## 2-Hydroxy-9,12,15-octadecatrienoic acid

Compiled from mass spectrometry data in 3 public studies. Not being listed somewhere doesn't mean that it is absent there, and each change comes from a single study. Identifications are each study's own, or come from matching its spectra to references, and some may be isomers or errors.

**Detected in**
mother bulb (Corydalis yanhusuo); 1 study
son bulb (Corydalis yanhusuo); 1 study
fruit (Eriobotrya japonica); 1 study
fruit (Prunus armeniaca); 1 study

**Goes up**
mother bulbs of field-grown Corydalis yanhusuo; maturity period vs expansion period: 2.3× (n=3)

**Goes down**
fruit flesh of loquat cultivars; white-fleshed vs orange-fleshed cultivars: 3× (n=7)

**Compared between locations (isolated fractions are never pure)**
Corydalis yanhusuo; son bulb vs mother bulb, expansion period: 2.3× higher (n=3)